mcfd2, Mcfd2 protein in Danio rerio [Q5XJ39]

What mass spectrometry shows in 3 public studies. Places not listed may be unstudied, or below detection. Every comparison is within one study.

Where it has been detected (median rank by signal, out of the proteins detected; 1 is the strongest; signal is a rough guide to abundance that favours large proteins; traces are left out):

liver	no. 1200 of 5200 (1 study)
larval trunk	no. 3300 of 6800 (1 study)
atrium	no. 3700 of 5300 (1 study)